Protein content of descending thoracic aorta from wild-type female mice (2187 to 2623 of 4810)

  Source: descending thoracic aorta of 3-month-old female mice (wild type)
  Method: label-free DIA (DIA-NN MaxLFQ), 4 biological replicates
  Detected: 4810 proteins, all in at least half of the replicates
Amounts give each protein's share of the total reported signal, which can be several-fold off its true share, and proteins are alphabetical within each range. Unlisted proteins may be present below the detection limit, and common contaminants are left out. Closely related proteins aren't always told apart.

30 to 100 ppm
  1700037H04Rik Isoform of Q9D1K7, Protein 1700037H04Rik
  Aamdc Mth938 domain-containing protein
  Abca8b ABC-type organic anion transporter ABCA8B
  Abcc1 Multidrug resistance-associated protein 1
  Abcd3 ATP-binding cassette sub-family D member 3
  Abcf1 ATP-binding cassette sub-family F member 1
  Abhd16a Phosphatidylserine lipase ABHD16A
  Acad12 Acyl-Coenzyme A dehydrogenase family, member 12
  Acap2 Arf-GAP with coiled-coil, ANK repeat and PH domain-containing protein 2
  Adam17 Disintegrin and metalloproteinase domain-containing protein 17
  Adcy5 Adenylate cyclase type 5
  Add2 Beta-adducin
  Adgre5 Adhesion G protein-coupled receptor E5
  Adss1 Adenylosuccinate synthetase isozyme 1
  Agl Protein Agl
  Agrn Agrin
  Amacr Alpha-methylacyl-CoA racemase
  Ap1g1 AP-1 complex subunit gamma-1
  Ap3d1 AP-3 complex subunit delta-1
  App Amyloid-beta precursor protein
  Arap1 Arf-GAP with Rho-GAP domain, ANK repeat and PH domain-containing protein 1
  Arfgap2 ADP-ribosylation factor GTPase-activating protein 2
  Arhgef12 Rho guanine nucleotide exchange factor 12
  Arhgef2 Rho guanine nucleotide exchange factor 2
  Asap2 Arf-GAP with SH3 domain, ANK repeat and PH domain-containing protein 2
  Asl Argininosuccinate lyase
  Atad1 Outer mitochondrial transmembrane helix translocase
  Atad3a ATPase family AAA domain-containing protein 3A
  Atg3 Ubiquitin-like-conjugating enzyme ATG3
  Atp6v1g1 V-type proton ATPase subunit G 1
  Atpif1 Isoform of O35143, ATPase inhibitor, mitochondrial
  Atxn10 Ataxin-10
  BC026585 Isoform of Q3UNZ8, Protein BC026585
  Bcr Breakpoint cluster region protein
  Bola1 BolA-like protein 1
  Bola2 BolA-like protein 2
  C1qbp Complement component 1 Q subcomponent-binding protein, mitochondrial
  C1qtnf2 Complement C1q tumor necrosis factor-related protein 2
  C5 Complement C5
  Camk1 Calcium/calmodulin-dependent protein kinase type 1
  Carm1 Histone-arginine methyltransferase CARM1
  Cask Peripheral plasma membrane protein CASK
  Ccar1 Cell division cycle and apoptosis regulator protein 1
  Ccar2 Cell cycle and apoptosis regulator protein 2
  Ccdc6 Coiled-coil domain-containing protein 6
  Ccs Copper chaperone for superoxide dismutase
  Cd2ap CD2-associated protein
  Cd63 CD63 antigen
  Cd68 Macrosialin
  Cdc5l Cell division cycle 5-like protein
  Cdkn1b Cyclin-dependent kinase inhibitor 1B
  Ces1f Carboxylesterase 1F
  Cfd Complement factor D
  Chd4 Chromodomain-helicase-DNA-binding protein 4
  Cisd2 CDGSH iron-sulfur domain-containing protein 2
  Clasp2 CLIP-associating protein 2
  Cma1 Chymase
  Cmas N-acylneuraminate cytidylyltransferase
  Cmpk2 UMP-CMP kinase 2, mitochondrial
  Cnpy3 Protein canopy homolog 3
  Cnrip1 CB1 cannabinoid receptor-interacting protein 1
  Coasy Bifunctional coenzyme A synthase
  Coch Cochlin
  Commd8 COMM domain-containing protein 8
  Comtd1 Catechol O-methyltransferase domain-containing protein 1
  Copz2 Coatomer subunit zeta-2
  Coq6 Ubiquinone biosynthesis monooxygenase COQ6, mitochondrial
  Coro7 Coronin-7
  Cpped1 Serine/threonine-protein phosphatase CPPED1
  Cpsf6 Cleavage and polyadenylation specificity factor subunit 6
  Cradd Death domain-containing protein CRADD
  Creb1 Cyclic AMP-responsive element-binding protein 1
  Crlf3 Cytokine receptor-like factor 3
  Csnk2a1 Casein kinase II subunit alpha
  Csnk2b Casein kinase II subunit beta
  Cstf2 Cleavage stimulation factor subunit 2
  Ctps1 CTP synthase 1
  Cul5 Cullin-5
  Cybc1 Cytochrome b-245 chaperone 1
  Cyp20a1 Cytochrome P450 20A1
  Cyp4b1 Cytochrome P450 4B1
  Dapk3 Death-associated protein kinase 3
  Dctn4 Dynactin subunit 4
  Ddr2 Discoidin domain-containing receptor 2
  Dek Protein DEK
  Denr Density-regulated protein
  Derl1 Derlin-1
  Dgat1 Diacylglycerol O-acyltransferase 1
  Dhrs11 Dehydrogenase/reductase SDR family member 11
  Diaph2 Protein diaphanous homolog 2
  Dkc1 H/ACA ribonucleoprotein complex subunit DKC1
  Dnajb2 DnaJ homolog subfamily B member 2
  Dnajc10 DnaJ homolog subfamily C member 10
  Dpm1 Dolichol-phosphate mannosyltransferase subunit 1
  Dpm3 Dolichol-phosphate mannosyltransferase subunit 3
  Dr1 Protein Dr1
  Dtd1 D-aminoacyl-tRNA deacylase 1
  Dus3l tRNA-dihydrouridine(47) synthase [NAD(P)(+)]-like
  Echdc3 Enoyl-CoA hydratase domain-containing protein 3, mitochondrial
  Ehbp1l1 EH domain-binding protein 1-like protein 1
  Eif3l Eukaryotic translation initiation factor 3 subunit L
  Eif4g3 Eukaryotic translation initiation factor 4 gamma 3
  Elp1 Elongator complex protein 1
  Emb Embigin
  Emc2 ER membrane protein complex subunit 2
  Eng Endoglin
  Eps15l1 Epidermal growth factor receptor substrate 15-like 1
  Erc1 ELKS/Rab6-interacting/CAST family member 1
  Erlec1 Endoplasmic reticulum lectin 1
  Esam Endothelial cell-selective adhesion molecule
  Etf1 Eukaryotic peptide chain release factor subunit 1
  FAM120A Constitutive coactivator of PPAR-gamma-like protein 1
  Fcer1g High affinity immunoglobulin epsilon receptor subunit gamma
  Fdxr NADPH:adrenodoxin oxidoreductase, mitochondrial
  Fermt3 Fermitin family homolog 3
  Fhl2 Four and a half LIM domains protein 2
  Fkbp7 Peptidyl-prolyl cis-trans isomerase FKBP7
  Fmo5 Flavin-containing monooxygenase 5
  Folh1 Glutamate carboxypeptidase 2
  Fstl1 Follistatin-related protein 1
  Gaa Lysosomal alpha-glucosidase
  Galk2 N-acetylgalactosamine kinase
  Gapvd1 GTPase-activating protein and VPS9 domain-containing protein 1
  Gba1 Lysosomal acid glucosylceramidase
  Gbp2 Guanylate-binding protein 2
  Gclc Glutamate--cysteine ligase catalytic subunit
  Gfer FAD-linked sulfhydryl oxidase ALR
  Gimap4 GTPase IMAP family member 4
  Git2 ARF GTPase-activating protein GIT2
  Glrx5 Glutaredoxin-related protein 5, mitochondrial
  Gmds GDP-mannose 4,6 dehydratase
  Gmps GMP synthase [glutamine-hydrolyzing]
  Gnai1 Guanine nucleotide-binding protein G(i) subunit alpha-1
  Gng2 Guanine nucleotide-binding protein G(I)/G(S)/G(O) subunit gamma-2
  Gns N-acetylglucosamine-6-sulfatase
  Golga2 Golgin subfamily A member 2
  Golga3 Golgin subfamily A member 3
  Golgb1 Protein Golgb1
  Gulp1 PTB domain-containing engulfment adapter protein 1
  Gypc Glycophorin-C
  Hdgfl2 Hepatoma-derived growth factor-related protein 2
  Hnrnpr Heterogeneous nuclear ribonucleoprotein R
  Hs1bp3 HCLS1-binding protein 3
  Htra2 Serine protease HTRA2, mitochondrial
  Hypk Huntingtin-interacting protein K
  Ifi35 Interferon-induced 35 kDa protein homolog
  Ighv4-1 Protein Ighv4-1
  Igkv6-17 Immunoglobulin kappa chain variable 6-17
  Iglv1 Protein Iglv1
  Impdh2 Inosine-5'-monophosphate dehydrogenase 2
  Inhca Inhibitor of carbonic anhydrase
  Inpp1 Inositol polyphosphate 1-phosphatase
  Ipo7 Importin-7
  Ipo9 Importin-9
  Irf2bpl Probable E3 ubiquitin-protein ligase IRF2BPL
  Iscu Iron-sulfur cluster assembly enzyme ISCU
  Isoc1 Isochorismatase domain-containing protein 1
  Isoc2a Isochorismatase domain-containing protein 2A
  Itga7 Integrin alpha-7
  Itih5 Inter-alpha-trypsin inhibitor heavy chain H5
  Itprid2 Protein ITPRID2
  Jpt1 Jupiter microtubule associated homolog 1
  Kera Keratocan
  Kifbp KIF-binding protein
  Klc1 Kinesin light chain 1
  Kyat3 Kynurenine--oxoglutarate transaminase 3
  L3hypdh Trans-L-3-hydroxyproline dehydratase
  Ldah Lipid droplet-associated hydrolase
  Lemd2 LEM domain-containing protein 2
  Lgmn Legumain
  Lhpp Phospholysine phosphohistidine inorganic pyrophosphate phosphatase
  Lmf2 Lipase maturation factor 2
  Lrrc47 Leucine-rich repeat-containing protein 47
  Lrrc57 Leucine-rich repeat-containing protein 57
  Lrrc8c Volume-regulated anion channel subunit LRRC8C
  Lsamp Limbic system-associated membrane protein
  Lsm4 U6 snRNA-associated Sm-like protein LSm4
  Lsp1 Lymphocyte-specific protein 1
  Luc7l2 Putative RNA-binding protein Luc7-like 2
  Luc7l3 Luc7-like protein 3
  Lztfl1 Leucine zipper transcription factor-like protein 1
  Magt1 Dolichyl-diphosphooligosaccharide--protein glycosyltransferase subunit MAGT1
  Man2c1 Alpha-mannosidase 2C1
  Map1s Microtubule-associated protein 1S
  Map2k6 Dual specificity mitogen-activated protein kinase kinase 6
  Map4k4 Mitogen-activated protein kinase kinase kinase kinase 4
  Map7d1 MAP7 domain-containing protein 1
  Masp2 Mannan-binding lectin serine protease 2
  Mbl1 Mannose-binding protein A
  Me2 NAD-dependent malic enzyme, mitochondrial
  Mff Mitochondrial fission factor
  Mfn2 Mitofusin-2
  Mgst3 Glutathione S-transferase 3, mitochondrial
  Mmaa Methylmalonic aciduria type A homolog, mitochondrial
  Mmab Corrinoid adenosyltransferase MMAB
  Mogs Mannosyl-oligosaccharide glucosidase
  Mprip Myosin phosphatase Rho-interacting protein
  Mrpl46 Large ribosomal subunit protein mL46
  Mrps22 Small ribosomal subunit protein mS22
  Mrps27 Small ribosomal subunit protein mS27
  Mta2 Metastasis-associated protein MTA2
  Mthfd1l Monofunctional C1-tetrahydrofolate synthase, mitochondrial
  Mtr Methionine synthase
  Mycbp c-Myc-binding protein
  Myg1 MYG1 exonuclease
  Myo18a Unconventional myosin-XVIIIa
  Myo1e Unconventional myosin-Ie
  Nans N-acetylneuraminate-9-phosphate synthase
  Nck1 SH2/SH3 adapter protein Nck1
  Ncoa5 Nuclear receptor coactivator 5
  Ncor1 Nuclear receptor corepressor 1
  Ndufaf2 NADH dehydrogenase [ubiquinone] 1 alpha subcomplex assembly factor 2
  Nek7 Serine/threonine-protein kinase Nek7
  Nek9 Serine/threonine-protein kinase Nek9
  Nfs1 Cysteine desulfurase
  Nfu1 NFU1 iron-sulfur cluster scaffold homolog, mitochondrial
  Nmral1 NmrA-like family domain-containing protein 1
  Nop56 Nucleolar protein 56
  Nop58 Nucleolar protein 58
  Nos3 Nitric oxide synthase 3
  Npepl1 Probable aminopeptidase NPEPL1
  Nploc4 Nuclear protein localization protein 4 homolog
  Nt5c2 Cytosolic purine 5'-nucleotidase
  Nt5c3b 7-methylguanosine phosphate-specific 5'-nucleotidase
  Nudcd2 NudC domain-containing protein 2
  Numb Protein numb homolog
  Nup155 Nuclear pore complex protein Nup155
  Nup62 Nuclear pore glycoprotein p62
  Osbpl11 Oxysterol-binding protein-related protein 11
  P3h1 Prolyl 3-hydroxylase 1
  Papln Papilin
  Pbdc1 Protein PBDC1
  Pcbd2 Pterin-4-alpha-carbinolamine dehydratase 2
  Pcyt2 Ethanolamine-phosphate cytidylyltransferase
  Pdcd4 Programmed cell death protein 4
  Pdcl3 Phosducin-like protein 3
  Pdk3 [Pyruvate dehydrogenase (acetyl-transferring)] kinase isozyme 3, mitochondrial
  Pdp1 [Pyruvate dehydrogenase [acetyl-transferring]]-phosphatase 1, mitochondrial
  Pdp2 [Pyruvate dehydrogenase [acetyl-transferring]]-phosphatase 2, mitochondrial
  Pdpr Pyruvate dehydrogenase phosphatase regulatory subunit, mitochondrial
  Pds5b Sister chromatid cohesion protein PDS5 homolog B
  Pfas Phosphoribosylformylglycinamidine synthase
  Pgam2 Phosphoglycerate mutase 2
  Pgm3 Phosphoacetylglucosamine mutase
  Phldb1 Pleckstrin homology-like domain family B member 1
  Pi15 Peptidase inhibitor 15
  Pi4ka Phosphatidylinositol 4-kinase alpha
  Pitpnb Phosphatidylinositol transfer protein beta isoform
  Pla2g15 Lysosomal phospholipase A and acyltransferase
  Pla2g4a Cytosolic phospholipase A2
  Plaa Phospholipase A-2-activating protein
  Pld3 5'-3' exonuclease PLD3
  Plekho2 Pleckstrin homology domain-containing family O member 2
  Plscr3 Phospholipid scramblase 3
  Pml Protein PML
  Pmpca Mitochondrial-processing peptidase subunit alpha
  Pnpt1 Polyribonucleotide nucleotidyltransferase 1, mitochondrial
  Poglut3 Protein O-glucosyltransferase 3
  Poldip2 Polymerase delta-interacting protein 2
  Polr2h DNA-directed RNA polymerases I, II, and III subunit RPABC3
  Ppih Peptidyl-prolyl cis-trans isomerase H
  Ppm1b Protein phosphatase 1B
  Ppme1 Protein phosphatase methylesterase 1
  Ppp1r18 Phostensin
  Ppp1r21 Protein phosphatase 1 regulatory subunit 21
  Ppp1r9b Neurabin-2
  Ppp3r1 Calcineurin subunit B type 1
  Ppp6r3 Serine/threonine-protein phosphatase 6 regulatory subunit 3
  Prkag1 5'-AMP-activated protein kinase subunit gamma-1
  Prodh Proline dehydrogenase 1, mitochondrial
  Prpf31 U4/U6 small nuclear ribonucleoprotein Prp31
  Prps2 Ribose-phosphate pyrophosphokinase 2
  Prrc2c Protein PRRC2C
  Psen1 Presenilin-1
  Psmb9 Proteasome subunit beta type-9
  Ptges2 Prostaglandin E synthase 2
  Ptk2 Focal adhesion kinase 1
  Ptp4a1 Protein tyrosine phosphatase type IVA 1
  Ptpra Receptor-type tyrosine-protein phosphatase alpha
  Pxdn Peroxidasin homolog
  Pycr2 Pyrroline-5-carboxylate reductase 2
  Pym1 Partner of Y14 and mago
  QNG1 Queuosine 5'-phosphate N-glycosylase/hydrolase
  Qrich1 Transcriptional regulator QRICH1
  Qsox1 Sulfhydryl oxidase 1
  Rab27a Ras-related protein Rab-27A
  Rab27b Ras-related protein Rab-27B
  Rab4b Ras-related protein Rab-4B
  Rab8a Ras-related protein Rab-8A
  Rab9a Ras-related protein Rab-9A
  Rabep2 Rab GTPase-binding effector protein 2
  Rad21 Double-strand-break repair protein rad21 homolog
  Rap1gds1 Rap1 GTPase-GDP dissociation stimulator 1
  Rbm10 RNA-binding protein 10
  Rbm25 RNA-binding protein 25
  Rbms2 RNA-binding motif, single-stranded-interacting protein 2
  Rcc2 Protein RCC2
  Rdh11 Retinol dehydrogenase 11
  Rfk Riboflavin kinase
  Rtn2 Reticulon-2
  S100a16 Protein S100-A16
  Sap18 Histone deacetylase complex subunit SAP18
  Sbds Ribosome maturation protein SBDS
  Scamp1 Secretory carrier-associated membrane protein 1
  Scarf2 Scavenger receptor class F member 2
  Sccpdh Saccharopine dehydrogenase-like oxidoreductase
  Scfd1 Sec1 family domain-containing protein 1
  Scyl1 N-terminal kinase-like protein
  Sdf2 Stromal cell-derived factor 2
  Sdf2l1 Stromal cell-derived factor 2-like protein 1
  Sec16a Protein transport protein Sec16A
  Sec23ip SEC23-interacting protein
  Sec24c Protein Sec24c
  Sec63 Translocation protein SEC63 homolog
  Selenot Thioredoxin reductase-like selenoprotein T
  Setd7 Histone-lysine N-methyltransferase SETD7
  Sf1 Splicing factor 1
  Sf3b1 Splicing factor 3B subunit 1
  Sh3bgr SH3 domain-binding glutamic acid-rich protein
  Sigmar1 Sigma non-opioid intracellular receptor 1
  Sirt5 NAD-dependent protein deacylase sirtuin-5, mitochondrial
  Skic8 Superkiller complex protein 8
  Slc25a51 Mitochondrial nicotinamide adenine dinucleotide transporter SLC25A51
  Slc35a4 Isoform of Q9D321, Probable UDP-sugar transporter protein SLC35A4
  Slc39a7 Zinc transporter SLC39A7
  Slit3 Slit homolog 3 protein
  Slk STE20-like serine/threonine-protein kinase
  Smdt1 Essential MCU regulator, mitochondrial
  Smpdl3b Acid sphingomyelinase-like phosphodiesterase 3b
  Snrpb/Snrpn Small nuclear ribonucleoprotein-associated protein B
  Snrpb2 U2 small nuclear ribonucleoprotein B''
  Snx4 Sorting nexin-4
  Spart Spartin
  Specc1 Cytospin-B
  Srp54 Signal recognition particle subunit SRP54
  Srp72 Signal recognition particle subunit SRP72
  Srprb Signal recognition particle receptor subunit beta
  Srsf9 Serine/arginine-rich splicing factor 9
  Stat6 Signal transducer and transcription activator 6
  Stbd1 Starch-binding domain-containing protein 1
  Stk38l Serine/threonine-protein kinase 38-like
  Strap Serine-threonine kinase receptor-associated protein
  Strn Striatin
  Stub1 E3 ubiquitin-protein ligase CHIP
  Sulf1 Extracellular sulfatase Sulf-1
  Surf1 Surfeit locus protein 1
  Sympk Symplekin
  Syne3 Nesprin-3
  Szrd1 SUZ RNA-binding domain-containing
  Taco1 Translational activator of cytochrome c oxidase 1
  Tapbp Tapasin
  Tcerg1 Transcription elongation regulator 1
  Tcof1 Treacle protein
  Tfeb Transcription factor EB
  Thbs3 Thrombospondin-3
  Tial1 Nucleolysin TIAR
  Tiprl TIP41-like protein
  Tjp2 Tight junction protein 2
  Tmem143 Transmembrane protein 143
  Tmem160 Transmembrane protein 160
  Tmem33 Transmembrane protein 33
  Tmem65 Transmembrane protein 65
  Tollip Toll-interacting protein
  Tomm40 Mitochondrial import receptor subunit TOM40 homolog
  Top1 DNA topoisomerase 1
  Top2b DNA topoisomerase 2-beta
  Tor1aip2 Torsin-1A-interacting protein 2
  Tpp1 Tripeptidyl-peptidase 1
  Tpp2 Tripeptidyl-peptidase 2
  Tradd Tumor necrosis factor receptor type 1-associated DEATH domain protein
  Tram1 Translocating chain-associated membrane protein 1
  Trim3 Tripartite motif-containing protein 3
  Trir Telomerase RNA component interacting RNase
  Trnt1 CCA tRNA nucleotidyltransferase 1, mitochondrial
  Tspan9 Tetraspanin-9
  Ubap2l Ubiquitin-associated protein 2-like
  Ube2o (E3-independent) E2 ubiquitin-conjugating enzyme UBE2O
  Ube2z Ubiquitin-conjugating enzyme E2 Z
  Ubqln1 Ubiquilin-1
  Ubr4 E3 ubiquitin-protein ligase UBR4
  Ubxn4 UBX domain-containing protein 4
  Urod Uroporphyrinogen decarboxylase
  Usp15 Ubiquitin carboxyl-terminal hydrolase 15
  Usp9x Ubiquitin carboxyl-terminal hydrolase 9X
  Vbp1 Prefoldin subunit 3
  Vcpip1 Deubiquitinating protein VCPIP1
  Vma21 Vacuolar ATPase assembly integral membrane protein Vma21
  Vps13c Intermembrane lipid transfer protein VPS13C
  Vps36 Vacuolar protein-sorting-associated protein 36
  Vta1 Vacuolar protein sorting-associated protein VTA1 homolog
  Vti1b Vesicle transport through interaction with t-SNAREs homolog 1B
  Wipf1 WAS/WASL-interacting protein family member 1
  Xdh Xanthine dehydrogenase/oxidase
  Xpnpep1 Xaa-Pro aminopeptidase 1
  Xpnpep2 Xaa-Pro aminopeptidase 2
  Ybx3 Y-box-binding protein 3
  Ykt6 Synaptobrevin homolog YKT6
  Zc2hc1a Zinc finger C2HC domain-containing protein 1A
  Znf148 Zinc finger protein 148

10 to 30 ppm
  Abca9 ATP-binding cassette sub-family A member 9
  Abcc9 ATP-binding cassette sub-family C member 9
  Abhd12 Lysophosphatidylserine lipase ABHD12
  Acox1 Peroxisomal acyl-coenzyme A oxidase 1
  Ado 2-aminoethanethiol dioxygenase
  Adrm1 Proteasomal ubiquitin receptor ADRM1
  Agk Acylglycerol kinase, mitochondrial
  Aida Axin interactor, dorsalization-associated protein
  Ampd2 AMP deaminase 2
  Anapc2 Anaphase-promoting complex subunit 2
  Anp32e Acidic leucine-rich nuclear phosphoprotein 32 family member E
  Atg7 Ubiquitin-like modifier-activating enzyme ATG7
  Cbx5 Chromobox protein homolog 5
  Cggbp1 CGG triplet repeat-binding protein 1
  Chmp1a Charged multivesicular body protein 1a
  Dnajc1 DnaJ homolog subfamily C member 1
  Drg1 Developmentally-regulated GTP-binding protein 1
  Ecpas Proteasome adapter and scaffold protein ECM29
  Galnt2 Polypeptide N-acetylgalactosaminyltransferase 2
  Hmbs Porphobilinogen deaminase
  Lclat1 Lysocardiolipin acyltransferase 1
  Mapk14 Mitogen-activated protein kinase 14
  Memo1 Protein MEMO1
  Mrgprf Mas-related G-protein coupled receptor member F
  Nudt16 U8 snoRNA-decapping enzyme
  Pfdn4 Isoform of Q3UWL8, Prefoldin subunit 4
  Prpf3 U4/U6 small nuclear ribonucleoprotein Prp3
  Prr15 Proline-rich protein 15
  Rabl6 Rab-like protein 6
  Rnps1 RNA-binding protein with serine-rich domain 1
  Rragc Ras-related GTP-binding protein C
  Sdr39u1 Epimerase family protein SDR39U1
  Slc12a4 Solute carrier family 12 member 4
  Snrpc U1 small nuclear ribonucleoprotein C
  Src Proto-oncogene tyrosine-protein kinase Src
  Supt5h Transcription elongation factor SPT5
  Tgoln1 Trans-Golgi network integral membrane protein 1
  Tinagl1 Tubulointerstitial nephritis antigen-like